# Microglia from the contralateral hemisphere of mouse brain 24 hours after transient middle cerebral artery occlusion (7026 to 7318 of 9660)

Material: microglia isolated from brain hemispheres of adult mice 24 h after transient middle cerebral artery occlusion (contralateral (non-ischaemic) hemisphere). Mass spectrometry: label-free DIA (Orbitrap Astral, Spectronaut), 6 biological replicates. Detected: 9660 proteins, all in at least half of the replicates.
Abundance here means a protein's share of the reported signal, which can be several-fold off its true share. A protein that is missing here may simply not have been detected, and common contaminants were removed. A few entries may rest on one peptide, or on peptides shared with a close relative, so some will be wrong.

7026. Gramd1b Protein Aster-B [6 ppm]
7027. Ccnl1 Cyclin-L1 [6 ppm, found in 5 of 6]
7028. Zc2hc1a Zinc finger C2HC domain-containing protein 1A [6 ppm]
7029. Chst2 Carbohydrate sulfotransferase 2 [6 ppm]
7030. Arxes1/Arxes2 Adipocyte-related X-chromosome expressed sequence 1 [6 ppm]
7031. Elovl7 Very long chain fatty acid elongase 7 [6 ppm]
7032. Coq4 Ubiquinone biosynthesis protein COQ4 homolog, mitochondrial [5.9 ppm]
7033. Ppp1r1a Protein phosphatase 1 regulatory subunit 1A [5.9 ppm, found in 4 of 6]
7034. Abcb6 ATP-binding cassette sub-family B member 6 [5.9 ppm]
7035. Olfm1 Noelin [5.9 ppm]
7036. Col18a1 Collagen alpha-1(XVIII) chain [5.9 ppm]
7037. Pigu GPI-anchor transamidase component PIGU [5.9 ppm]
7038. Grm5 Metabotropic glutamate receptor 5 [5.9 ppm]
7039. Cep95 Centrosomal protein of 95 kDa [5.9 ppm]
7040. Lrp1b Low-density lipoprotein receptor-related protein 1B [5.9 ppm]
7041. Peg10 Retrotransposon-derived protein PEG10 [5.9 ppm]
7042. Eapp E2F-associated phosphoprotein [5.9 ppm]
7043. Antxr2 Anthrax toxin receptor 2 [5.9 ppm]
7044. Khk Ketohexokinase [5.9 ppm]
7045. Fsd1l FSD1-like protein [5.9 ppm]
7046. Dnajc25 DnaJ homolog subfamily C member 25 [5.9 ppm]
7047. Slc17a7 Vesicular glutamate transporter 1 [5.9 ppm]
7048. Phf24 PHD finger protein 24 [5.9 ppm]
7049. Retreg3 Reticulophagy regulator 3 [5.9 ppm]
7050. Osbpl8 Oxysterol-binding protein-related protein 8 [5.9 ppm]
7051. Fktn Ribitol-5-phosphate transferase FKTN [5.9 ppm, found in 5 of 6]
7052. Tctn1 Tectonic-1 [5.9 ppm]
7053. Tgif2 Homeobox protein TGIF2 [5.9 ppm]
7054. Phka2 Phosphorylase b kinase regulatory subunit alpha, liver isoform [5.9 ppm]
7055. Aph1c Putative gamma-secretase subunit APH-1C [5.9 ppm, found in 5 of 6]
7056. MNCb-2990 Uncharacterized protein C14orf119 homolog [5.9 ppm, found in 5 of 6]
7057. Ccn3 CCN family member 3 [5.9 ppm]
7058. Nhej1 Non-homologous end-joining factor 1 [5.9 ppm]
7059. Selenop Selenoprotein P [5.9 ppm]
7060. Cyp2f2 Cytochrome P450 2F2 [5.9 ppm, found in 4 of 6]
7061. Dnaaf3 Dynein axonemal assembly factor 3 [5.9 ppm]
7062. Ptp4a1 Protein tyrosine phosphatase type IVA 1 [5.9 ppm]
7063. Gpx7 Glutathione peroxidase 7 [5.9 ppm]
7064. Taf11 Transcription initiation factor TFIID subunit 11 [5.9 ppm]
7065. Pyroxd1 Pyridine nucleotide-disulfide oxidoreductase domain-containing protein 1 [5.9 ppm]
7066. Fbp2 Fructose-1,6-bisphosphatase isozyme 2 [5.9 ppm, found in 5 of 6]
7067. Dnah8 Dynein axonemal heavy chain 8 [5.9 ppm, found in 4 of 6]
7068. Tmem192 Transmembrane protein 192 [5.9 ppm]
7069. Cluh Clustered mitochondria protein homolog [5.9 ppm]
7070. Crtap Cartilage-associated protein [5.9 ppm]
7071. Nav3 Neuron navigator 3 [5.8 ppm]
7072. Dgkd Diacylglycerol kinase delta [5.8 ppm, found in 5 of 6]
7073. Ubr1 E3 ubiquitin-protein ligase UBR1 [5.8 ppm]
7074. Lgals8 Galectin-8 [5.8 ppm]
7075. E2f5 Transcription factor E2F5 [5.8 ppm]
7076. Nbr1 Next to BRCA1 gene 1 protein [5.8 ppm]
7077. Epc1 Enhancer of polycomb homolog 1 [5.8 ppm]
7078. Aox1 Aldehyde oxidase 1 [5.8 ppm]
7079. Tbrg1 Transforming growth factor beta regulator 1 [5.8 ppm]
7080. Bcar3 Breast cancer anti-estrogen resistance protein 3 homolog [5.8 ppm]
7081. Nfkbia NF-kappa-B inhibitor alpha [5.8 ppm]
7082. Bud23 18S rRNA (guanine-N(7))-methyltransferase [5.8 ppm]
7083. Mak16 Protein MAK16 homolog [5.8 ppm]
7084. Cyb5d2 Neuferricin [5.8 ppm]
7085. Polr1a DNA-directed RNA polymerase I subunit RPA1 [5.8 ppm]
7086. Slc6a13 Sodium- and chloride-dependent GABA transporter 2 [5.8 ppm]
7087. Senp3 Sentrin-specific protease 3 [5.8 ppm]
7088. Mal2 Protein MAL2 [5.8 ppm]
7089. Eif4enif1 Eukaryotic translation initiation factor 4E transporter [5.8 ppm]
7090. Shroom2 Protein Shroom2 [5.8 ppm]
7091. Q8C708 Transmembrane protein C16orf54 homolog [5.8 ppm]
7092. Echdc2 Enoyl-CoA hydratase domain-containing protein 2, mitochondrial [5.8 ppm]
7093. Lin54 Protein lin-54 homolog [5.8 ppm]
7094. Ttyh3 Protein tweety homolog 3 [5.8 ppm]
7095. Tekt1 Tektin-1 [5.8 ppm, found in 3 of 6]
7096. Diaph3 Protein diaphanous homolog 3 [5.8 ppm]
7097. Phykpl 5-phosphohydroxy-L-lysine phospho-lyase [5.8 ppm]
7098. Cdpf1 Cysteine-rich DPF motif domain-containing protein 1 [5.8 ppm]
7099. Cbfa2t2 Protein CBFA2T2 [5.8 ppm]
7100. Marchf5 E3 ubiquitin-protein ligase MARCHF5 [5.8 ppm]
7101. Ppp2r1b Serine/threonine-protein phosphatase 2A 65 kDa regulatory subunit A beta isoform [5.8 ppm]
7102. Mrps14 Small ribosomal subunit protein uS14m [5.8 ppm]
7103. Bhlhe41 Class E basic helix-loop-helix protein 41 [5.8 ppm]
7104. Rftn1 Raftlin [5.8 ppm]
7105. Supv3l1 ATP-dependent RNA helicase SUPV3L1, mitochondrial [5.8 ppm]
7106. Acnat1 Acyl-coenzyme A amino acid N-acyltransferase 1 [5.8 ppm]
7107. Abcg1 ATP-binding cassette sub-family G member 1 [5.8 ppm]
7108. Tmod2 Tropomodulin-2 [5.8 ppm]
7109. Arhgef17 Rho guanine nucleotide exchange factor 17 [5.7 ppm]
7110. Ccnd3 G1/S-specific cyclin-D3 [5.7 ppm]
7111. Scd2 Stearoyl-CoA desaturase 2 [5.7 ppm]
7112. Prim2 DNA primase large subunit [5.7 ppm]
7113. Megf8 Multiple epidermal growth factor-like domains protein 8 [5.7 ppm]
7114. Fuom Fucose mutarotase [5.7 ppm]
7115. Cnnm4 Metal transporter CNNM4 [5.7 ppm]
7116. Klf12 Krueppel-like factor 12 [5.7 ppm]
7117. Hlx H2.0-like homeobox protein [5.7 ppm]
7118. Grm3 Metabotropic glutamate receptor 3 [5.7 ppm]
7119. Tspyl1 Testis-specific Y-encoded-like protein 1 [5.7 ppm]
7120. Ssh3 Protein phosphatase Slingshot homolog 3 [5.7 ppm]
7121. Prnp Major prion protein [5.7 ppm]
7122. Pex1 Peroxisomal ATPase PEX1 [5.7 ppm]
7123. Acad11 Acyl-CoA dehydrogenase family member 11 [5.7 ppm]
7124. Rnf31 E3 ubiquitin-protein ligase RNF31 [5.7 ppm]
7125. Tsr1 Pre-rRNA-processing protein TSR1 homolog [5.7 ppm]
7126. Chd9 Chromodomain-helicase-DNA-binding protein 9 [5.7 ppm]
7127. Ino80d INO80 complex subunit D [5.7 ppm]
7128. Ddx10 Probable ATP-dependent RNA helicase DDX10 [5.7 ppm]
7129. Ina Alpha-internexin [5.7 ppm]
7130. Aven Cell death regulator Aven [5.7 ppm]
7131. Mttp Microsomal triglyceride transfer protein large subunit [5.7 ppm]
7132. Hid1 Protein HID1 [5.7 ppm]
7133. Fam222b Protein FAM222B [5.7 ppm]
7134. Lipt2 Octanoyl-[acyl-carrier-protein]:protein N-octanoyltransferase LIPT2, mitochondrial [5.7 ppm]
7135. Atrn Attractin [5.7 ppm]
7136. Tmem47 Transmembrane protein 47 [5.7 ppm]
7137. Gpatch2l G patch domain-containing protein 2-like [5.7 ppm]
7138. St3gal5 Lactosylceramide alpha-2,3-sialyltransferase [5.7 ppm]
7139. Yeats2 YEATS domain-containing protein 2 [5.7 ppm]
7140. Suco SUN domain-containing ossification factor [5.7 ppm]
7141. Galnt3 Polypeptide N-acetylgalactosaminyltransferase 3 [5.7 ppm]
7142. Sipa1l1 Signal-induced proliferation-associated 1-like protein 1 [5.7 ppm]
7143. Lmo4 LIM domain transcription factor LMO4 [5.7 ppm]
7144. Usp33 Ubiquitin carboxyl-terminal hydrolase 33 [5.7 ppm]
7145. Rufy2 RUN and FYVE domain-containing protein 2 [5.7 ppm]
7146. Ccdc137 Coiled-coil domain-containing protein 137 [5.7 ppm]
7147. Eepd1 Endonuclease/exonuclease/phosphatase family domain-containing protein 1 [5.6 ppm]
7148. Elp3 Elongator complex protein 3 [5.6 ppm]
7149. Aktip AKT-interacting protein [5.6 ppm]
7150. Ldlrap1 Low density lipoprotein receptor adapter protein 1 [5.6 ppm]
7151. Plxna1 Plexin-A1 [5.6 ppm]
7152. Carnmt1 Carnosine N-methyltransferase [5.6 ppm]
7153. Tyms Thymidylate synthase [5.6 ppm, found in 4 of 6]
7154. Il6ra Interleukin-6 receptor subunit alpha [5.6 ppm]
7155. Pmvk Phosphomevalonate kinase [5.6 ppm]
7156. Guf1 Translation factor Guf1, mitochondrial [5.6 ppm]
7157. Ppef2 Serine/threonine-protein phosphatase with EF-hands 2 [5.6 ppm, found in 3 of 6]
7158. Fnip1 Folliculin-interacting protein 1 [5.6 ppm]
7159. Chga Chromogranin-A [5.6 ppm]
7160. Tmem163 Transmembrane protein 163 [5.6 ppm, found in 5 of 6]
7161. Dapk3 Death-associated protein kinase 3 [5.6 ppm]
7162. Rab3c Ras-related protein Rab-3C [5.6 ppm]
7163. Zfp36l2 mRNA decay activator protein ZFP36L2 [5.6 ppm]
7164. Scarb1 Scavenger receptor class B member 1 [5.6 ppm]
7165. Arl6ip6 ADP-ribosylation factor-like protein 6-interacting protein 6 [5.6 ppm]
7166. Cox19 Cytochrome c oxidase assembly protein COX19 [5.6 ppm]
7167. Cdk7 Cyclin-dependent kinase 7 [5.6 ppm]
7168. Tsga10 Testis-specific gene 10 protein [5.6 ppm]
7169. Lysmd2 LysM and putative peptidoglycan-binding domain-containing protein 2 [5.6 ppm]
7170. Vash1 Tubulinyl-Tyr carboxypeptidase 1 [5.6 ppm, found in 5 of 6]
7171. Usp6nl USP6 N-terminal-like protein [5.6 ppm]
7172. Napsa Napsin-A [5.6 ppm, found in 5 of 6]
7173. Kirrel1 Kin of IRRE-like protein 1 [5.6 ppm]
7174. Trio Triple functional domain protein [5.6 ppm]
7175. Ikzf2 Zinc finger protein Helios [5.6 ppm]
7176. Polg2 DNA polymerase subunit gamma-2 [5.6 ppm]
7177. Actr8 Actin-related protein 8 [5.6 ppm]
7178. Pgs1 CDP-diacylglycerol--glycerol-3-phosphate 3-phosphatidyltransferase, mitochondrial [5.6 ppm]
7179. Mest Mesoderm-specific transcript protein [5.6 ppm, found in 5 of 6]
7180. Cdc123 Translation initiation factor eIF2 assembly protein [5.6 ppm]
7181. Znrf1 E3 ubiquitin-protein ligase ZNRF1 [5.6 ppm]
7182. Zfp120 Zinc finger protein 120 [5.6 ppm, found in 5 of 6]
7183. Nat8f1 N-acetyltransferase 8F1 [5.5 ppm]
7184. Rpp14 Ribonuclease P protein subunit p14 [5.5 ppm]
7185. Arhgap11a Rho GTPase-activating protein 11A [5.5 ppm, found in 5 of 6]
7186. Map4k2 Mitogen-activated protein kinase kinase kinase kinase 2 [5.5 ppm]
7187. Actr6 Actin-related protein 6 [5.5 ppm]
7188. Tbrg4 FAST kinase domain-containing protein 4 [5.5 ppm]
7189. Ttc39b Tetratricopeptide repeat protein 39B [5.5 ppm]
7190. Xpa DNA repair protein complementing XP-A cells homolog [5.5 ppm]
7191. Bend3 BEN domain-containing protein 3 [5.5 ppm]
7192. TCAIM T-cell activation inhibitor, mitochondrial [5.5 ppm]
7193. Haus1 HAUS augmin-like complex subunit 1 [5.5 ppm]
7194. Spire1 Protein spire homolog 1 [5.5 ppm]
7195. Slc19a1 Reduced folate transporter [5.5 ppm]
7196. Cd33 Myeloid cell surface antigen CD33 [5.5 ppm]
7197. Kctd16 BTB/POZ domain-containing protein KCTD16 [5.5 ppm]
7198. Mgp Matrix Gla protein [5.5 ppm]
7199. Stau2 Double-stranded RNA-binding protein Staufen homolog 2 [5.5 ppm]
7200. Atp6v0a4 V-type proton ATPase 116 kDa subunit a 4 [5.5 ppm, found in 3 of 6]
7201. Calb2 Calretinin [5.5 ppm]
7202. Ercc4 DNA repair endonuclease XPF [5.5 ppm]
7203. Rif1 Telomere-associated protein RIF1 [5.5 ppm]
7204. Fv1 Friend virus susceptibility protein 1 [5.5 ppm]
7205. Rab23 Ras-related protein Rab-23 [5.5 ppm]
7206. Wdhd1 WD repeat and HMG-box DNA-binding protein 1 [5.5 ppm, found in 5 of 6]
7207. Kcnj10 ATP-sensitive inward rectifier potassium channel 10 [5.5 ppm]
7208. Tmem186 Transmembrane protein 186 [5.5 ppm]
7209. Scn2b Sodium channel regulatory subunit beta-2 [5.5 ppm]
7210. Tmem87b Transmembrane protein 87B [5.5 ppm]
7211. Ints11 Integrator complex subunit 11 [5.5 ppm]
7212. Rnf146 E3 ubiquitin-protein ligase RNF146 [5.5 ppm]
7213. Ptpn4 Tyrosine-protein phosphatase non-receptor type 4 [5.5 ppm]
7214. Tab2 TGF-beta-activated kinase 1 and MAP3K7-binding protein 2 [5.5 ppm]
7215. Lepr Leptin receptor [5.5 ppm, found in 3 of 6]
7216. Slc39a8 Metal cation symporter ZIP8 [5.5 ppm, found in 5 of 6]
7217. Kcnk1 Potassium channel subfamily K member 1 [5.5 ppm, found in 4 of 6]
7218. Mycbp2 E3 ubiquitin-protein ligase MYCBP2 [5.5 ppm]
7219. Kdm5c Lysine-specific demethylase 5C [5.5 ppm]
7220. Ccdc177 Coiled-coil domain-containing protein 177 [5.5 ppm]
7221. Nadk NAD kinase [5.5 ppm]
7222. Tdg G/T mismatch-specific thymine DNA glycosylase [5.5 ppm]
7223. Camkk2 Calcium/calmodulin-dependent protein kinase kinase 2 [5.5 ppm]
7224. Zscan26 Zinc finger and SCAN domain-containing protein 26 [5.4 ppm]
7225. Rrs1 Ribosome biogenesis regulatory protein homolog [5.4 ppm]
7226. Gprasp1 G-protein coupled receptor-associated sorting protein 1 [5.4 ppm]
7227. Add2 Beta-adducin [5.4 ppm]
7228. Crebl2 cAMP-responsive element-binding protein-like 2 [5.4 ppm]
7229. Pafah2 Platelet-activating factor acetylhydrolase 2, cytoplasmic [5.4 ppm]
7230. Rccd1 RCC1 domain-containing protein 1 [5.4 ppm]
7231. Ache Acetylcholinesterase [5.4 ppm, found in 5 of 6]
7232. Ceacam2 Cell adhesion molecule CEACAM2 [5.4 ppm]
7233. Dtx3 Probable E3 ubiquitin-protein ligase DTX3 [5.4 ppm]
7234. Entpd2 Ectonucleoside triphosphate diphosphohydrolase 2 [5.4 ppm]
7235. Pcdhga4 Protocadherin gamma-A4 [5.4 ppm]
7236. Peli1 E3 ubiquitin-protein ligase pellino homolog 1 [5.4 ppm]
7237. Traf3 TNF receptor-associated factor 3 [5.4 ppm]
7238. Arid4b AT-rich interactive domain-containing protein 4B [5.4 ppm]
7239. Fbxo45 F-box/SPRY domain-containing protein 1 [5.4 ppm]
7240. Miga1 Mitoguardin 1 [5.4 ppm]
7241. Zfyve1 Zinc finger FYVE domain-containing protein 1 [5.4 ppm]
7242. Pwwp3a PWWP domain-containing DNA repair factor 3A [5.4 ppm]
7243. Kbtbd2 Kelch repeat and BTB domain-containing protein 2 [5.4 ppm]
7244. Garnl3 GTPase-activating Rap/Ran-GAP domain-like protein 3 [5.4 ppm]
7245. Ddo D-aspartate oxidase [5.4 ppm, found in 5 of 6]
7246. Mon1b Vacuolar fusion protein MON1 homolog B [5.4 ppm]
7247. Cct6b T-complex protein 1 subunit zeta-2 [5.4 ppm]
7248. Stk38l Serine/threonine-protein kinase 38-like [5.4 ppm]
7249. Bmi1 Polycomb complex protein BMI-1 [5.4 ppm]
7250. Ddx31 ATP-dependent DNA helicase DDX31 [5.4 ppm]
7251. Pnkd Probable thioesterase PNKD [5.4 ppm]
7252. Atn1 Atrophin-1 [5.4 ppm]
7253. Igfbp2 Insulin-like growth factor-binding protein 2 [5.4 ppm]
7254. Cd300c2 CMRF-35-like molecule 4 [5.4 ppm]
7255. Cdk12 Cyclin-dependent kinase 12 [5.3 ppm]
7256. Gramd4 GRAM domain-containing protein 4 [5.3 ppm]
7257. Stra6 Receptor for retinol uptake STRA6 [5.3 ppm]
7258. Clock Circadian locomoter output cycles protein kaput [5.3 ppm]
7259. Ptprf Receptor-type tyrosine-protein phosphatase F [5.3 ppm]
7260. Ag2 Uncharacterized protein C11orf96 homolog [5.3 ppm]
7261. Chac2 Putative glutathione-specific gamma-glutamylcyclotransferase 2 [5.3 ppm]
7262. Psenen Gamma-secretase subunit PEN-2 [5.3 ppm]
7263. Mocs1 Molybdenum cofactor biosynthesis protein 1 [5.3 ppm]
7264. Eef1akmt1 EEF1A lysine methyltransferase 1 [5.3 ppm]
7265. Q3U595 Synaptic plasticity regulator PANTS [5.3 ppm, found in 4 of 6]
7266. Myl4 Myosin light chain 4 [5.3 ppm]
7267. Mrpl2 Large ribosomal subunit protein uL2m [5.3 ppm]
7268. Fgr Tyrosine-protein kinase Fgr [5.3 ppm]
7269. Mrpl33 Large ribosomal subunit protein bL33m [5.3 ppm]
7270. Erf ETS domain-containing transcription factor ERF [5.3 ppm]
7271. Evi2b Protein EVI2B [5.3 ppm]
7272. Bet1l BET1-like protein [5.3 ppm]
7273. H2-Ab1 H-2 class II histocompatibility antigen, A beta chain [5.3 ppm]
7274. Dync2i2 Cytoplasmic dynein 2 intermediate chain 2 [5.3 ppm]
7275. Trim35 E3 ubiquitin-protein ligase TRIM35 [5.3 ppm]
7276. Ilrun Protein ILRUN [5.3 ppm]
7277. Trim26 Tripartite motif-containing protein 26 [5.3 ppm]
7278. Cpa4 Carboxypeptidase A4 [5.3 ppm, found in 4 of 6]
7279. Gabrb1 Gamma-aminobutyric acid receptor subunit beta-1 [5.3 ppm]
7280. Slc17a5 Sialin [5.3 ppm]
7281. Smyd3 Histone-lysine N-methyltransferase SMYD3 [5.3 ppm]
7282. Mettl13 eEF1A lysine and N-terminal methyltransferase [5.3 ppm]
7283. Psme4 Proteasome activator complex subunit 4 [5.3 ppm]
7284. Tmem260 Protein O-mannosyl-transferase TMEM260 [5.3 ppm]
7285. Ift25 Intraflagellar transport protein 25 homolog [5.3 ppm]
7286. Anapc15 Anaphase-promoting complex subunit 15 [5.3 ppm, found in 5 of 6]
7287. Rnf126 E3 ubiquitin-protein ligase RNF126 [5.3 ppm]
7288. Spns1 Protein spinster homolog 1 [5.3 ppm]
7289. Bbs9 Protein PTHB1 [5.3 ppm]
7290. Ubr2 E3 ubiquitin-protein ligase UBR2 [5.3 ppm]
7291. Metap1d Methionine aminopeptidase 1D, mitochondrial [5.3 ppm]
7292. Dhps Deoxyhypusine synthase [5.3 ppm]
7293. Tmc6 Transmembrane channel-like protein 6 [5.3 ppm, found in 5 of 6]
7294. Ccnt1 Cyclin-T1 [5.3 ppm]
7295. Anapc10 Anaphase-promoting complex subunit 10 [5.3 ppm]
7296. Adh1 Alcohol dehydrogenase 1 [5.2 ppm]
7297. Tubgcp6 Gamma-tubulin complex component 6 [5.2 ppm]
7298. Rcn3 Reticulocalbin-3 [5.2 ppm]
7299. Acvr1 Activin receptor type-1 [5.2 ppm, found in 5 of 6]
7300. Nkiras2 NF-kappa-B inhibitor-interacting Ras-like protein 2 [5.2 ppm]
7301. Tm2d3 TM2 domain-containing protein 3 [5.2 ppm]
7302. Zer1 Protein zer-1 homolog [5.2 ppm]
7303. Rexo4 RNA exonuclease 4 [5.2 ppm]
7304. Mmgt2 Membrane magnesium transporter 2 [5.2 ppm]
7305. Ddx54 ATP-dependent RNA helicase DDX54 [5.2 ppm]
7306. Bmp1 Bone morphogenetic protein 1 [5.2 ppm, found in 5 of 6]
7307. Ttc7a Tetratricopeptide repeat protein 7A [5.2 ppm]
7308. Mtmr7 Phosphatidylinositol-3-phosphate phosphatase MTMR7 [5.2 ppm]
7309. Shprh E3 ubiquitin-protein ligase SHPRH [5.2 ppm]
7310. Ldb3 LIM domain-binding protein 3 [5.2 ppm]
7311. Axin1 Axin-1 [5.2 ppm, found in 5 of 6]
7312. Dgka Diacylglycerol kinase alpha [5.2 ppm]
7313. Pcolce Procollagen C-endopeptidase enhancer 1 [5.2 ppm]
7314. Colec10 Collectin-10 [5.2 ppm, found in 4 of 6]
7315. Cep162 Centrosomal protein of 162 kDa [5.2 ppm]
7316. Rnf115 E3 ubiquitin-protein ligase RNF115 [5.2 ppm, found in 5 of 6]
7317. Haghl Hydroxyacylglutathione hydrolase-like protein [5.2 ppm]
7318. Gas2l1 GAS2-like protein 1 [5.2 ppm]